**RPS7A – Small ribosomal subunit protein eS7 in Candida albicans**

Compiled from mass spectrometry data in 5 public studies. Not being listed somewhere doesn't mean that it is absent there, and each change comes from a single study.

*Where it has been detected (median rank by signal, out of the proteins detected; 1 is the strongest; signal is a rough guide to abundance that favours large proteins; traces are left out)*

* cultured cells  no. 28 of 3600 (3 studies, 12 to 37)
* bone marrow-derived macrophages (Mus musculus with Candida albicans)  no. 150 of 9300 (1 study)

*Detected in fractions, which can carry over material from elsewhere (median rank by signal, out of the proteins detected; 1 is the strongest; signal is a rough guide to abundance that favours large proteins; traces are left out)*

* cultured cells, mitochondria  no. 480 of 2000 (1 study)

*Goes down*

* Lee medium vs YNB minimal medium, in Candida albicans SC5314 cells: 1.8-fold (n=4)
* gid4 deletion vs wild type, 15 min copper stress, in Candida albicans cells: 1.5-fold (n=3)